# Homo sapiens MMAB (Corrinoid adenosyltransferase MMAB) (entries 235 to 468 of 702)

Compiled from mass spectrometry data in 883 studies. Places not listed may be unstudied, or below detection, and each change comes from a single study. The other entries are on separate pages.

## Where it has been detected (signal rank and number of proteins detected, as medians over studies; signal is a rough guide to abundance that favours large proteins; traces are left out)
  HGEK-16 gingival keratinocytes (Homo sapiens with Aggregatibacter aphrophilus)	no. 1900 of 3300 (1 study)
  THP-1 macrophages	no. 2400 of 5500 (6 studies, 910 to 2900)
  Kasumi-1 cells	no. 2200 of 4500 (3 studies, 1600 to 2900)
  MFM223 and MDA-MB-231 cells	no. 2700 of 6900 (1 study)
  bronchial epithelial cells	no. 2400 of 5500 (1 study)
  acute myeloid leukemia cells	no. 2100 of 4300 (1 study)
  SK-MEL-28 cells	no. 3400 of 11000 (1 study)
  bronchial epithelial cells (Homo sapiens with Severe acute respiratory syndrome coronavirus 2)	no. 2400 of 5400 (1 study)
  PL45 cells	no. 1600 of 2500 (1 study)
  retinal pigment epithelium	no. 2800 of 7100 (1 study)
  COR-L24 cells	no. 3000 of 8500 (1 study)
  paraganglioma	no. 1900 of 3500 (1 study)
  fibroblasts (Homo sapiens with human cytomegalovirus)	no. 2700 of 6600 (1 study)
  SW620 cells	no. 2700 of 6800 (3 studies, 1700 to 3000)
  myocardium	no. 1800 of 2800 (1 study)
  JHOC-5 cells	no. 2700 of 6900 (2 studies, 2400 to 3100)
  iPSC-derived neural cells	no. 3000 of 8300 (1 study)
  urothelial cells (Homo sapiens with BK polyomavirus)	no. 2900 of 7500 (1 study)
  Tig120 fibroblasts	no. 1900 of 3500 (1 study)
  colorectal tumor	no. 2600 of 6100 (3 studies, 840 to 3300)
  Hs 578T cells	no. 2500 of 5800 (1 study)
  bone marrow mesenchymal stromal cells	no. 2500 of 5800 (1 study)
  small airway	no. 1700 of 2600 (1 study)
  HCC1937 cells	no. 2100 of 4100 (1 study)
  medulloblastoma tumor	no. 3000 of 8300 (1 study)
  entorhinal cortex	no. 2300 of 4800 (1 study)
  HK-2 cells	no. 2300 of 4600 (2 studies, 1600 to 2900)
  kidney organoids	no. 2100 of 3800 (2 studies, 1300 to 2800)
  H1299 cells	no. 2900 of 7500 (2 studies, 2100 to 3700)
  A549 cells (Homo sapiens with Influenza A virus)	no. 3100 of 8600 (3 studies, 2000 to 4200)
  temporal lobe	no. 2100 of 3800 (1 study)
  medulla oblongata	no. 1800 of 2900 (1 study)
  organotypic epidermis	no. 2700 of 6700 (1 study)
  rectal cancer	no. 2100 of 4000 (1 study)
  LNCaP AI cells	no. 2800 of 6700 (1 study)
  HFF-1 cells	no. 2500 of 5400 (3 studies, 2400 to 3300)
  HT-29 cells	no. 3100 of 8300 (4 studies, 1900 to 4200)
  A549 cells (Homo sapiens with Severe acute respiratory syndrome coronavirus 2)	no. 2300 of 4500 (3 studies, 2200 to 2400)
  K029A cells	no. 2700 of 6600 (1 study)
  LP-1 cells	no. 3000 of 8100 (1 study)
  RT-112 cells	no. 1700 of 2600 (1 study)
  cardiac organoids	no. 2500 of 5200 (2 studies, 2000 to 3000)
  melanoma cells	no. 2900 of 7400 (1 study)
  CA1 region of hippocampus	no. 2500 of 5300 (1 study)
  MDA-MB-468 cells	no. 2700 of 6200 (4 studies, 2400 to 3500)
  KM12 cells	no. 2500 of 5500 (2 studies, 2300 to 2800)
  KYSE-270 cells	no. 3100 of 8300 (1 study)
  A549-ACE2 cells (Homo sapiens with Severe acute respiratory syndrome coronavirus 2)	no. 2600 of 5700 (3 studies, 2500 to 2900)
  double-positive cells	no. 2600 of 5800 (1 study)
  synovial fibroblasts	no. 2700 of 6000 (1 study)
  U1 cells (Homo sapiens with Human immunodeficiency virus 1)	no. 2800 of 6400 (1 study)
  cardiac microtissue	no. 2000 of 3300 (1 study)
  monocyte-derived mature dendritic cells	no. 2100 of 3900 (1 study)
  SNU-387 cells	no. 2700 of 6300 (2 studies, 2300 to 3200)
  colorectal adenoma	no. 2500 of 5200 (2 studies, 2200 to 2700)
  valve interstitial cells	no. 3000 of 7600 (1 study)
  pericytes	no. 2800 of 6500 (1 study)
  THP-1 cells	no. 2600 of 5600 (12 studies, middle half 2000 to 2700)
  tonsil	no. 2500 of 5000 (1 study)
  BT40 cells	no. 2400 of 4600 (1 study)
  SNU-423 cells	no. 2800 of 6600 (1 study)
  thyroid gland	no. 2200 of 4100 (2 studies, 2100 to 2400)
  RPTEC/TERT1 cells	no. 2200 of 4000 (1 study)
  A-498 cells	no. 3000 of 7400 (1 study)
  microglia	no. 3000 of 7200 (1 study)
  A549-ACE2 cells (Homo sapiens with Severe acute respiratory syndrome-related coronavirus)	no. 2700 of 5700 (1 study)
  choroid plexus organoids	no. 2800 of 6300 (1 study)
  keratinocytes	no. 2300 of 4100 (6 studies, 1600 to 3000)
  testis	no. 2700 of 5700 (1 study)
  PNT1A cells	no. 2600 of 5300 (1 study)
  lung	no. 3300 of 8800 (3 studies, 3000 to 4900)
  Caco-2 cells	no. 2500 of 4900 (4 studies, 2200 to 2800)
  HUVEC	no. 3100 of 7500 (4 studies, 1900 to 4300)
  brain microvascular endothelial cells	no. 2500 of 5100 (4 studies, 2300 to 3800)
  SK-OV-3 cells	no. 2500 of 4800 (3 studies, 2100 to 3300)
  LS174T cells	no. 2700 of 6000 (1 study)
  WM239A cells	no. 3000 of 7200 (1 study)
  mitral valve	no. 1900 of 3000 (1 study)
  A375R cells	no. 2700 of 5600 (1 study)
  exocrine pancreas parenchyma	no. 2800 of 5900 (1 study)
  pancreatic duct-like organoids	no. 2600 of 5200 (2 studies, 2300 to 2900)
  pelvis bone marrow	no. 2700 of 5500 (1 study)
  brain organoids (Homo sapiens with Oropouche virus)	no. 2600 of 5200 (1 study)
  BT-474 cells	no. 2800 of 5800 (4 studies, 1800 to 2900)
  SeAx cells	no. 2100 of 3500 (1 study)
  SH-SY5Y cells	no. 3200 of 7500 (11 studies, middle half 2700 to 4400)
  aortic endothelial cells	no. 2900 of 6100 (2 studies, 1400 to 4300)
  pancreatic neuroendocrine neoplasm	no. 3100 of 7000 (1 study)
  metastatic pancreatic ductal adenocarcinoma tumor	no. 3100 of 7000 (1 study)
  monocyte-derived mature dendritic cells (Homo sapiens with Human alphaherpesvirus 2)	no. 2300 of 3900 (1 study)
  hESC-derived organoids	no. 3100 of 7200 (1 study)
  A375 cells	no. 2900 of 6200 (10 studies, middle half 2500 to 3300)
  oral squamous cell carcinoma	no. 2500 of 4600 (1 study)
  dorsolateral prefrontal cortex	no. 2000 of 2800 (1 study)
  RD cells	no. 3200 of 7700 (2 studies, 2600 to 3900)
  motor cortex	no. 2000 of 3000 (1 study)
  T-ALL cells	no. 3200 of 7500 (1 study)
  WaGa cells (Homo sapiens with Merkel cell polyomavirus)	no. 2400 of 4200 (1 study)
  esophagus	no. 2800 of 5900 (2 studies, 2500 to 3200)
  premotor cortex	no. 2200 of 3700 (1 study)
  CD8+ CAR-T cells	no. 3000 of 6400 (1 study)
  epidermis of skin equivalent	no. 2200 of 3700 (1 study)
  bronchial epithelial cells (Homo sapiens with Severe acute respiratory syndrome-related coronavirus)	no. 2700 of 5400 (1 study)
  A549-ACE2 cells	no. 2800 of 5700 (3 studies, 2600 to 2900)
  honeycomb cyst airway	no. 2200 of 3500 (1 study)
  neurons	no. 2800 of 5800 (1 study)
  MOLT-4 cells	no. 2800 of 5600 (2 studies, 2700 to 2900)
  PLB-985 cells	no. 2900 of 5900 (1 study)
  A549 cells (Homo sapiens with Influenza B virus)	no. 2700 of 5300 (1 study)
  HFFF2 cells	no. 3100 of 6700 (1 study)
  lentoid bodies	no. 3500 of 8700 (1 study)
  bone marrow plasma cells	no. 2600 of 4900 (2 studies, 1600 to 3700)
  SK-N-BE(2) cells (Homo sapiens with Human alphaherpesvirus 3)	no. 2800 of 5600 (1 study)
  cardiac fibroblasts	no. 2400 of 3900 (1 study)
  iPSC-derived cardiac cells	no. 3100 of 6800 (1 study)
  Hep3B2.1-7 cells	no. 3000 of 6600 (1 study)
  occipital cortex	no. 2300 of 3800 (1 study)
  iPSC-derived myoblasts	no. 2900 of 5700 (1 study)
  pancreatic cancer cells	no. 2900 of 5900 (2 studies, 1500 to 4300)
  hepatocyte-like cells	no. 2200 of 3300 (1 study)
  dermal fibroblasts	no. 3000 of 6400 (3 studies, 2900 to 4000)
  SIG-M5 cells	no. 2900 of 5800 (1 study)
  MEG-01 cells	no. 3200 of 7300 (2 studies, 2600 to 3800)
  iPSC-derived cortical neurons	no. 2800 of 5500 (2 studies, 2200 to 3400)
  ARPE-19 cells	no. 3100 of 6600 (2 studies, 2700 to 3400)
  Caco-2 cells (Homo sapiens with Severe acute respiratory syndrome coronavirus 2)	no. 2700 of 5100 (4 studies, 2200 to 3600)
  diffuse intrinsic pontine glioma cells	no. 2400 of 3800 (1 study)
  dermal lymphatic endothelial cells	no. 2600 of 4600 (1 study)
  SU.86.86 cells	no. 3400 of 7900 (1 study)
  brainstem	no. 2400 of 4000 (1 study)
  colon mucosa	no. 2700 of 4900 (1 study)
  HBEC3-KT cells	no. 2600 of 4600 (1 study)
  hippocampus	no. 2500 of 4200 (3 studies, 2100 to 2600)
  H4 cells	no. 2800 of 5100 (1 study)
  induced hepatocytes	no. 3000 of 5900 (1 study)
  bile duct	no. 2600 of 4600 (1 study)
  SKOV3-IP1 cells	no. 3100 of 6300 (1 study)
  SW480 cells	no. 3200 of 6900 (7 studies, 2100 to 4000)
  T cells	no. 2300 of 3600 (2 studies, 1700 to 2900)
  EA.hy926 cells	no. 3500 of 7900 (2 studies, 2500 to 4500)
  RKO cells	no. 3300 of 7300 (3 studies, 3100 to 4400)
  hTERT RPE-1 cells	no. 3400 of 7800 (2 studies, 3200 to 3700)
  JSQ-3 cells	no. 2200 of 3300 (1 study)
  AC16 cells (Homo sapiens with Severe acute respiratory syndrome coronavirus 2)	no. 2600 of 4400 (1 study)
  NCI-H292 cells	no. 3000 of 6000 (1 study)
  HT-1080 cells	no. 3500 of 8200 (3 studies, 2200 to 4900)
  lung tumor	no. 3200 of 6600 (3 studies, 2200 to 3500)
  JJN-3 cells	no. 3600 of 8400 (1 study)
  AsPC-1 cells	no. 3200 of 6700 (1 study)
  C-28/I2 cells	no. 2400 of 3800 (1 study)
  hCMEC/D3 cells	no. 2900 of 5500 (2 studies, 2100 to 3700)
  hepatic progenitor cells	no. 2300 of 3400 (1 study)
  medulloblastoma	no. 3500 of 7700 (2 studies, 3000 to 4000)
  umbilical vein endothelial cells	no. 3000 of 5900 (3 studies, 1300 to 3900)
  dentate gyrus	no. 2800 of 4900 (1 study)
  SD-1 cells	no. 3000 of 5700 (1 study)
  N/TERT keratinocytes	no. 2700 of 4700 (1 study)
  pluripotent stem cell-derived neurons	no. 2500 of 4100 (1 study)
  teratoma	no. 2300 of 3400 (1 study)
  LPS141 cells	no. 3600 of 8200 (1 study)
  NB1 cells	no. 3600 of 8300 (2 studies, 3100 to 4200)
  Capan-2 cells	no. 2800 of 4900 (1 study)
  MIA PaCa-2 cells	no. 3200 of 6500 (6 studies, 1300 to 4000)
  skin	no. 2800 of 5100 (2 studies, 2800 to 2900)
  A673 cells	no. 3100 of 5900 (2 studies, 2200 to 3900)
  liver endothelial cells	no. 3700 of 8400 (1 study)
  PC-3 cells	no. 3300 of 6900 (7 studies, 1500 to 4900)
  lymphoma cell lines	no. 3800 of 9100 (1 study)
  K562 cells	no. 3200 of 6200 (19 studies, middle half 2500 to 3600)
  BT-20 cells	no. 3600 of 8100 (1 study)
  PSN1 cells	no. 3800 of 8900 (1 study)
  bone marrow mesenchymal stem cells	no. 3000 of 5500 (2 studies, 2200 to 3800)
  OCI-Ly1 cells	no. 3600 of 7900 (1 study)
  HAP1 cells	no. 3400 of 7100 (10 studies, middle half 3000 to 3800)
  MKL-1 cells (Homo sapiens with Merkel cell polyomavirus)	no. 2500 of 3900 (1 study)
  MelJuSo cells	no. 3300 of 6700 (1 study)
  nasal epithelium ALI culture (Homo sapiens with Severe acute respiratory syndrome coronavirus 2)	no. 2700 of 4300 (1 study)
  LM3 cells	no. 3000 of 5300 (1 study)
  induced pluripotent stem cells	no. 3600 of 7800 (12 studies, middle half 3300 to 4200)
  iPSC-derived neurons	no. 3400 of 6900 (5 studies, 2500 to 4600)
  BT-549 cells	no. 3400 of 7000 (3 studies, 1600 to 4900)
  OCI-AML3 cells	no. 3000 of 5200 (2 studies, 2100 to 3800)
  MDA-MB-231-LM2 cells	no. 3100 of 5600 (1 study)
  HaCaT cells (Homo sapiens with Human alphaherpesvirus 1)	no. 3400 of 6600 (1 study)
  RCC4 cells	no. 3300 of 6300 (1 study)
  RH36 cells	no. 2700 of 4300 (1 study)
  SK-BR-3 cells	no. 3100 of 5700 (2 studies, 2900 to 3400)
  KG-1 cells	no. 3200 of 6000 (1 study)
  cancer-associated fibroblasts	no. 3400 of 6700 (2 studies, 2500 to 4300)
  U937 cells	no. 3200 of 5800 (5 studies, 2000 to 3800)
  HEL92.1.7 cells	no. 3200 of 5800 (1 study)
  HFFF-TERT fibroblasts	no. 3400 of 6900 (2 studies, 2500 to 4300)
  CD34+ hematopoietic stem/progenitor cells	no. 3500 of 7000 (1 study)
  tumor pericytes	no. 3100 of 5600 (1 study)
  nasal epithelium ALI culture	no. 2700 of 4300 (1 study)
  MM.1S cells	no. 3500 of 6800 (3 studies, 3100 to 5800)
  HSMM-C3 cells	no. 2700 of 4100 (1 study)
  cortical organoids	no. 3000 of 4900 (3 studies, 2900 to 3300)
  H441 cells	no. 3700 of 7700 (2 studies, 3700 to 3800)
  NCI-H2030 cells	no. 3300 of 6200 (1 study)
  ovarian tumor	no. 3600 of 7300 (3 studies, 3300 to 3700)
  monocyte-derived mature dendritic cells (Homo sapiens with Human alphaherpesvirus 1)	no. 2600 of 3900 (1 study)
  OVSAHO cells	no. 3000 of 5000 (1 study)
  OE33 cells	no. 3200 of 5500 (1 study)
  head and neck squamous cell carcinoma tumor	no. 4100 of 9200 (1 study)
  1321N1 cells	no. 4500 of 11000 (1 study)
  fibroblasts	no. 3700 of 7500 (2 studies, 3300 to 4100)
  HPAC cells	no. 3400 of 6100 (1 study)
  OV231 cells	no. 3700 of 7200 (1 study)
  memory T cells	no. 3200 of 5500 (1 study)
  pelvis	no. 3200 of 5400 (1 study)
  enteroids	no. 3500 of 6300 (1 study)
  embryonic stem cells	no. 3900 of 8100 (4 studies, 2800 to 5800)
  TEX cells	no. 3600 of 6800 (1 study)
  A549 cells (Homo sapiens with Human adenovirus C serotype 5)	no. 3300 of 5600 (1 study)
  naive pluripotent stem cells	no. 2900 of 4300 (1 study)
  KG-1a cells	no. 3400 of 6000 (1 study)
  kidney tubular epithelial cells	no. 4300 of 9200 (1 study)
  SNU-C5 cells (Homo sapiens with Escherichia coli)	no. 4200 of 9100 (1 study)
  HCT116 cells	no. 3600 of 6700 (16 studies, middle half 3400 to 4100)
  KM12SM cells	no. 3600 of 6700 (1 study)
  cultured breast cell line	no. 3700 of 6900 (1 study)
  dermal microvascular endothelial cells	no. 3700 of 6700 (2 studies, 3600 to 3700)
  OVCAR-8 cells	no. 3500 of 6000 (1 study)
  peripheral blood mononuclear cells	no. 3500 of 6300 (3 studies, 2800 to 4200)
  foreskin fibroblasts	no. 3200 of 5100 (2 studies, 2100 to 4400)
  iPSC-derived neuronal cells	no. 3900 of 7600 (1 study)
  HFFF-TERT fibroblasts (Homo sapiens with Vaccinia virus)	no. 3800 of 6900 (2 studies, 2800 to 4800)
  renal proximal tubular epithelial cells	no. 3900 of 7500 (1 study)
  colon	no. 3000 of 4400 (3 studies, 2500 to 3500)
  D283 Med cells	no. 4400 of 9600 (1 study)
  DU145 cells	no. 3600 of 6200 (2 studies, 3300 to 3900)
  NCI-H929 cells	no. 4200 of 8500 (1 study)
  SNU-C5 cells	no. 4100 of 8000 (1 study)